Phosphorylated adapter RNA export protein (Phax), Mus musculus [Q9JJT9]

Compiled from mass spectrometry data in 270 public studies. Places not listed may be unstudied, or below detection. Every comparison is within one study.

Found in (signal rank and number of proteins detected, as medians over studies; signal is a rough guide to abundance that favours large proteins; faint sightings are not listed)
  spinal cord macrophages | rank 1300 of 8400 (1 study)
  activated splenocytes | rank 1100 of 5000 (1 study)
  pancreatic cancer organoids | rank 1300 of 5100 (1 study)
  neuroblastoma tumor | rank 1700 of 8200 (2 studies, 1300 to 2000)
  Renca cells | rank 600 of 920 (1 study)
  small cell lung cancer cells | rank 1600 of 5700 (1 study)
  CLU177 cells | rank 1400 of 4100 (1 study)
  NSC-34 cells | rank 1700 of 6300 (1 study)
  embryo head | rank 1900 of 7400 (1 study)
  BV-2 cells | rank 1700 of 6200 (3 studies, 1700 to 2800)
  N9 microglia | rank 1800 of 6300 (1 study)
  Pfa1 embryonic fibroblasts | rank 1300 of 2800 (1 study)
  neural stem cells | rank 1900 of 6000 (2 studies, 1500 to 2200)
  mast cells | rank 1900 of 6600 (1 study)
  NIH-3T3 cells | rank 2100 of 6800 (3 studies, 1600 to 2500)
  retina | rank 1700 of 4600 (6 studies, 1000 to 2700)
  head | rank 1900 of 5800 (1 study)
  pancreatic epithelial cells | rank 1900 of 5400 (1 study)
  CGR8 cells | rank 2000 of 6000 (1 study)
  T cells | rank 2100 of 6800 (2 studies, 2000 to 2300)
  embryo | rank 2000 of 5700 (1 study)
  lung adenocarcinoma cells | rank 2000 of 5500 (1 study)
  pluripotent stem cells | rank 2300 of 7000 (1 study)
  primary myoblasts | rank 2100 of 6000 (1 study)
  neocortex | rank 2000 of 5100 (1 study)
  Neuro-2a cells | rank 2400 of 7200 (2 studies, 1800 to 3000)
  somites | rank 2500 of 7500 (1 study)
  embryonic stem cells | rank 2000 of 5000 (24 studies, middle half 1600 to 2200)
  B16-F10 cells | rank 2500 of 7400 (1 study)
  Hepa 1-6 cells | rank 2200 of 6100 (2 studies, 2200 to 2300)
  immortalized bone marrow-derived macrophages | rank 2000 of 4800 (4 studies, 1100 to 2600)
  spermatogonia | rank 2300 of 5900 (2 studies, 1400 to 3100)
  anterior presomitic mesoderm | rank 2600 of 7500 (1 study)
  morula | rank 1700 of 3300 (1 study)
  CD8+ T cells | rank 2500 of 6800 (12 studies, middle half 2300 to 2800)
  gastruloids | rank 2100 of 5000 (1 study)
  MPC3 cells | rank 1500 of 2500 (1 study)
  IMG microglial cells | rank 2700 of 7700 (2 studies, 2400 to 2900)
  MH22a cells | rank 2400 of 6300 (1 study)
  posterior presomitic mesoderm | rank 2600 of 7400 (1 study)
  AML12 cells | rank 2000 of 4100 (3 studies, 1500 to 3400)
  ML-1 cells | rank 2600 of 7000 (1 study)
  LLC cells | rank 2300 of 5500 (1 study)
  skin fibroblasts | rank 2300 of 5400 (1 study)
  retinal progenitor cells | rank 2200 of 4700 (1 study)
  embryonic cerebral cortex | rank 2500 of 6200 (2 studies, 2400 to 2600)
  peritoneal macrophages | rank 2600 of 6800 (1 study)
  podocytes | rank 2800 of 7400 (1 study)
  microglia | rank 2600 of 6300 (7 studies, 1000 to 4300)
  B16 cells | rank 2500 of 5600 (1 study)
  KPK cells | rank 2000 of 3700 (1 study)
  RAW264.7 cells (Mus musculus with Streptococcus suis) | rank 1800 of 2800 (1 study)
  BMA3.1A7 cells | rank 2500 of 5500 (1 study)
  blood progenitor cells | rank 3000 of 8300 (1 study)
  C2C12 cells | rank 2600 of 6100 (2 studies, 2600 to 2700)
  tenocytes | rank 2700 of 6200 (1 study)
  hippocampal neurons | rank 3000 of 8000 (1 study)
  muscle stem cells | rank 2600 of 5900 (2 studies, 2400 to 2800)
  primary hepatocytes | rank 2400 of 4900 (2 studies, 1800 to 3000)
  thymus | rank 3000 of 7800 (3 studies, 1500 to 4100)
  lymph node T cells | rank 2900 of 7000 (1 study)
  mammary tumor cells | rank 1800 of 2700 (1 study)
  blood myeloid cells | rank 2700 of 6000 (1 study)
  RAW264.7 cells | rank 2500 of 5300 (3 studies, 1900 to 2900)
  embryonic fibroblasts | rank 2800 of 6400 (19 studies, middle half 2100 to 3600)
  muscle satellite cells | rank 1800 of 2700 (1 study)
  pancreatic cancer cells | rank 3000 of 7100 (1 study)
  cortical astrocytes | rank 2900 of 6500 (1 study)
  colon | rank 3400 of 8800 (3 studies, 2100 to 4100)
  CD4+ T cells | rank 3000 of 7100 (6 studies, 2700 to 4900)
  blastocyst | rank 2400 of 4200 (1 study)
  activated CD4+ T cells | rank 2600 of 4800 (1 study)
  spinal cord stem cell cultures | rank 3300 of 7700 (1 study)
  immortalized macrophages | rank 2600 of 4900 (1 study)
  peritoneal exudate cells | rank 2600 of 4700 (1 study)
  inhibitory forebrain neurons | rank 2300 of 3800 (1 study)
  astrocytes | rank 3100 of 6800 (2 studies, 3000 to 3200)
  LM3 cells | rank 2900 of 5800 (1 study)
  forebrain excitatory neurons | rank 2600 of 4700 (1 study)
  kidney medullary cells | rank 2500 of 4200 (1 study)
  fibroblasts | rank 3100 of 6400 (2 studies, 2900 to 3200)
  preCFU-E bone marrow progenitors | rank 2600 of 4400 (1 study)
  spleen T cells | rank 2200 of 3300 (1 study)
  MutuDC cells | rank 3100 of 6400 (1 study)
  naive CD8+ T cells | rank 2500 of 4300 (1 study)
  hepatoma cells | rank 3600 of 8600 (1 study)
  Th17 cells | rank 3000 of 6000 (1 study)
  activated B cells | rank 3500 of 7800 (2 studies, 2800 to 4100)
  glomeruli | rank 3900 of 9700 (1 study)
  KP-1 cells | rank 2400 of 3600 (1 study)
  cortical neurons | rank 3300 of 6900 (3 studies, 1600 to 4400)
  cerebellum | rank 3300 of 7000 (2 studies, 2400 to 4300)
  ovary | rank 3300 of 6900 (2 studies, 2600 to 4000)
  cultured microglia | rank 3400 of 7000 (1 study)
  cytotoxic T cells | rank 3300 of 6600 (5 studies, 3100 to 3900)
  J774A.1 cells | rank 3200 of 5900 (1 study)
  Th2 cells | rank 3500 of 7200 (2 studies, 3400 to 3600)
  Ba/F3 cells | rank 3100 of 5300 (2 studies, 2800 to 3400)
  liver sinusoidal endothelial cells | rank 3400 of 6500 (1 study)
  Pfa1 cells | rank 2700 of 4100 (1 study)
  B cells | rank 3500 of 6800 (2 studies, 3200 to 3800)
  bone marrow inflammatory monocytes | rank 3500 of 6700 (1 study)
  testis | rank 4000 of 8900 (2 studies, 3600 to 4500)
  peritoneal mast cells | rank 2900 of 4700 (1 study)
  quadriceps muscle | rank 2700 of 4000 (1 study)
  preMegE bone marrow progenitors | rank 2800 of 4200 (1 study)
  lung | rank 4000 of 8400 (5 studies, 1400 to 5500)
  cancer-associated fibroblasts | rank 3300 of 5500 (1 study)
  intestine | rank 4000 of 7800 (2 studies, 2800 to 5200)
  kidney glomerulus | rank 4200 of 8800 (1 study)
  liver | rank 3800 of 7100 (17 studies, middle half 3600 to 4200)
  skeletal muscle | rank 3900 of 7500 (2 studies, 3400 to 4500)
  marginal zone B cells | rank 3200 of 4900 (1 study)
  splenic marginal zone B cells | rank 3200 of 4900 (1 study)
  γδT17 cells | rank 3600 of 6100 (1 study)
  kidney | rank 4000 of 7500 (4 studies, 1600 to 4500)
  iKras PDAC cells | rank 3300 of 5100 (1 study)
  spinal cord neural stem cells | rank 3400 of 5400 (1 study)
  hematopoietic progenitor cells | rank 3700 of 6600 (1 study)
  kidney tubules | rank 3600 of 6100 (2 studies, 3500 to 3800)
  calvarial osteoblasts | rank 3300 of 4800 (1 study)
  Hoxb8 progenitor cells | rank 3200 of 4800 (1 study)
  spermatocytes | rank 3900 of 7000 (1 study)
  diaphragm | rank 3700 of 6100 (1 study)
  lung tumor | rank 3300 of 5000 (2 studies, 2900 to 3800)
  midbrain | rank 3400 of 5100 (1 study)
  striatum | rank 4000 of 7000 (2 studies, 3300 to 4600)
  femur | rank 3800 of 6200 (1 study)
  hepatocytes | rank 3900 of 6600 (3 studies, 1800 to 4100)
  spleen | rank 4400 of 8200 (6 studies, 2000 to 4800)
  splenic red pulp macrophages | rank 3900 of 6400 (1 study)
  brown adipose tissue | rank 4400 of 7900 (1 study)
  bone marrow-derived macrophages | rank 4000 of 6500 (3 studies, 3100 to 5000)
  spinal cord | rank 4100 of 6900 (1 study)
  neural retina | rank 4000 of 6200 (2 studies, 3100 to 4900)
  visceral adipose tissue | rank 4800 of 8700 (1 study)
  brain | rank 4400 of 7200 (8 studies, middle half 3800 to 5500)
  hypothalamus | rank 4100 of 6300 (2 studies, 3800 to 4400)
  subcutaneous adipose tissue | rank 4900 of 8700 (1 study)
  forebrain | rank 4500 of 7600 (1 study)
  cerebral cortex | rank 4600 of 7500 (2 studies, 4000 to 5200)
  colon epithelial cells | rank 4500 of 6800 (3 studies, 2400 to 4700)
  forearm bone | rank 4400 of 6400 (1 study)
  heart | rank 4600 of 6800 (2 studies, 4300 to 4800)
  glomerulus | rank 4700 of 7200 (2 studies, 3600 to 5800)
  MIN6 cells | rank 5200 of 8300 (1 study)
  lung fibroblasts | rank 4800 of 7100 (1 study)
  pancreas | rank 5200 of 7900 (1 study)
  thalamus | rank 5800 of 8800 (1 study)

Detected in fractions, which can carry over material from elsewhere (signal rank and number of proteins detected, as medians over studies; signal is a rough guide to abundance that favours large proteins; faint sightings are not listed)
  embryonic stem cells, chromatin | rank 1900 of 7900 (1 study)
  brain microvessels, microvascular fragments | rank 2400 of 9100 (1 study)

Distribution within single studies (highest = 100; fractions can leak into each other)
  thymus 100, spleen 20
  fractions of neural stem cells: cytosol 100, whole 58, nucleus 17

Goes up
  primary B cells from mouse lymph nodes, activated in culture; LPS + IL-4 stimulation vs naive: 2.1x (n=3)
  primary B cells from mouse lymph nodes; activated vs naive: 2.8x (n=3)
  CD19+ B cells sorted from lymph nodes of adult C57BL/6 mice; LPS and IL-4 (24 h) vs naive: 2.3x (n=3)
  B cells purified from lymph nodes of adult C57BL/6 mice; anti-CD40 (40 h) vs naive: 1.9x (n=3)
  B cells purified from lymph nodes of adult C57BL/6 mice; anti-CD40 + IL-4 (40 h) vs naive: 2.4x (n=3)
  B cells purified from lymph nodes of adult C57BL/6 mice; anti-IgM (40 h) vs naive: 2.7x (n=3)
  B cells purified from lymph nodes of adult C57BL/6 mice; anti-IgM + anti-CD40 (40 h) vs naive: 2.9x (n=3); this study has 2 more such comparisons
  blastocysts from C57BL/6J female x PWK/PhJ male mice, cultured in vitro from 8-cell embryos vs full-grown oocytes of C57BL/6J female mice; blastocyst vs full-grown oocyte: quantified only in Blastocyst (n=2)
  sorted CD45-intermediate B220-intermediate IgM-negative pro- and pre-B cell precursors from bone marrow of mice; leukemia with homozygous mutant IL7R vs control pro/pre-B cells: 1.6x (n=3)
  CD8+ T cells from wild-type mice; CD3/CD28 stimulation for 48 h vs not stimulated, Foxk1 knockout: 1.6x (n=4)
  mouse embryonic stem cells (E14TG2a) differentiated towards epiblast-like cells; 48 h of epiblast-like cell induction vs untreated: 1.6x (n=4)
  epiblast-like cells differentiated for 48 h from mouse J1 embryonic stem cells vs naive mouse J1 embryonic stem cells cultured in 2i/LIF; epiblast-like cells (48 h differentiation) vs naive embryonic stem cells, both wild type: 1.6x (n=3)
  immortalized mouse macrophages with CRISPR MARCKS knockout; LPS (24 h) vs untreated, in MARCKS knockout cells: 1.6x (n=3)
  liver of male C57BL/6 mice; CCl4 vs olive oil control: 1.3x (n=3)
  cultured primary mouse mast cells; IL-4 and IL-33 vs untreated: 1.6x (n=4)
  sorted male germ cells from mouse testis; round spermatids vs late diplotene spermatocytes: 1.7x (n=3)

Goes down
  primary B cells from mouse lymph nodes; MYCi361 vs untreated, both activated: 1.6x (n=3)
  splenic CD23+ B cells from mice, purified and stimulated in vitro; TLR9 ligand added vs none, in wild-type B cells stimulated with anti-IgM and anti-CD40: 1.4x (n=4)
  splenic CD23+ B cells from mice, purified and stimulated in vitro; TLR9 ligand added vs none, in Rock1 knockout B cells stimulated with anti-IgM and anti-CD40: 1.5x (n=4)
  mouse Ba/F3 cells expressing FLT3-ITD with the insertion in the juxtamembrane domain; quizartinib (24 h) vs untreated: 1.7x (n=4)
  brain of C57BL/6J mice; 4 weeks vs 1 week of age: 1.8x (n=9)
  primary cortical neurons cultured from E16.5 C57BL/6 mouse embryos; NMDA-induced chemical LTD vs untreated: 1.4x (n=4)
  mouse embryonic fibroblasts and early iPSC colonies during reprogramming with Yamanaka factors; CYLD-deficient vs wild-type, day 3 of reprogramming: 1.7x (n=3)
  mouse embryonic fibroblasts and early iPSC colonies during reprogramming with Yamanaka factors; CYLD-deficient vs wild-type, day 4 of reprogramming: 1.8x (n=3)
  chromatin purified by SPACE from 46C mouse embryonic stem cells; 2i + LIF medium vs serum + LIF medium: 1.6x (n=2)
  mouse EPP2 pancreatic cancer cells with doxycycline-induced Cas9; Elp3 knockout vs control, both with 50 nM rapamycin: 1.8x (n=5)
  kidney of C57BL/6J mice; 4 weeks vs 1 week of age: 1.6x (n=10)
  pancreatic islets of female mice; beta-cell Vps41 knockout vs floxed control: 1.6x (n=3)
  primary hepatocytes isolated from liver of adult male C57BL/6NTac mice and 2D-cultured vs liver of adult male C57BL/6NTac mice; 24 h 2D culture of primary hepatocytes vs whole liver: 1.8x (n=8)
  sorted male germ cells from mouse testis; zygotene vs leptotene spermatocytes: 1.6x (n=3)

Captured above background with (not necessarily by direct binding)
  biotin-phenol proximity-labeled streptavidin pull-downs from AAV-infected primary mouse cortical neurons; APEX2-CDK3 proximity labeling vs control AAV: 3.3x (n=3)
  co-immunoprecipitations from mouse N2A cells expressing HA-tagged human SFPQ variants or empty vector; wild-type SFPQ pull-down vs empty vector: 2.9x (n=4)
  co-immunoprecipitations from mouse N2A cells expressing HA-tagged human SFPQ variants or empty vector; altSFPQ pull-down vs empty vector: 2.7x (n=4)
  co-immunoprecipitations from mouse N2A cells expressing HA-tagged human SFPQ variants or empty vector; NLS-truncated SFPQ pull-down vs empty vector: 2.6x (n=4)
  co-immunoprecipitations from mouse N2A cells expressing HA-tagged human SFPQ variants or empty vector; wild-type SFPQ pull-down vs empty vector, both under oxidative stress: 2.5x (n=4); this study has 2 more such comparisons
  streptavidin pull-downs of biotinylated proteins from S-phase synchronized mouse NIH3T3 cells; MCM2-TurboID pull-down vs control: quantified only in MCM2 (n=2)
  streptavidin pull-downs of biotinylated proteins from S-phase synchronized mouse NIH3T3 cells; POLE3-TurboID pull-down vs control: quantified only in POLE3 (n=2)
  streptavidin pull-downs of biotinylated proteins from S-phase synchronized mouse NIH3T3 cells; POLE4-TurboID pull-down vs control: quantified only in POLE4 (n=2)
  streptavidin pull-downs with biotinylated RNA oligonucleotides from lysate of mouse NSC-34 cells; Biotin-pd7SK pull-down vs scrambled Biotin-scr control: 7.5x (n=3)
  nucleic acid affinity pull-downs from lysates of mouse RAW 264.7 macrophages; 5' triphosphate dsRNA vs 5' hydroxyl dsRNA: 2.3x (n=4)
  nucleic acid affinity pull-downs from lysates of mouse RAW 264.7 macrophages; 5' cap0 dsRNA vs 5' hydroxyl dsRNA: 15x (n=4)

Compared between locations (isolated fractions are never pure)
  Mus musculus nuclear extract; kidney vs liver, ZT4: 1.5x higher (n=3)
  mouse neural stem cells; nucleus vs whole cell input: 3.4x lower (n=4)
  mouse neural stem cells; nucleus vs cytosol: 6x lower (n=4)
  Mus musculus; outer nuclear layer vs photoreceptor segments, in control mice: 2.9x higher (n=6)
  Mus musculus T-cell blasts; exosomes vs parental cell lysate: 4x higher (n=3)
  Mus musculus; thymus vs spleen: 3.9x higher (n=3)

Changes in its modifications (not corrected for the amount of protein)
  S155 phosphorylation (Q9JJT9): cultured hippocampal neurons from mouse embryos (DIV21); high KCl (56 mM, 5 min) vs low KCl (5.6 mM, 5 min): 1.6x higher (n=4)
  S155 phosphorylation (Q9JJT9): hippocampus of adult male C57BL/6N mice; pilocarpine-induced status epilepticus vs mock treatment, both 4 h after, diazepam given to both: 1.9x lower (n=4)
  T159 phosphorylation (Q9JJT9): cultured hippocampal neurons from mouse embryos (DIV21); high KCl (56 mM, 5 min) vs low KCl (5.6 mM, 5 min): 1.6x higher (n=4)
  T159 phosphorylation (Q9JJT9): hippocampus of adult male C57BL/6N mice; pilocarpine-induced status epilepticus vs mock treatment, both 4 h after, diazepam given to both: 1.7x lower (n=4)
  T80 phosphorylation (UID67174): Xrcc5 (Ku80) knockout mouse IB10 embryonic stem cells; 1 Gy X-rays vs unirradiated, 0.5 h after irradiation, in Xrcc5 (Ku80) knockout cells: 23x lower (n=4)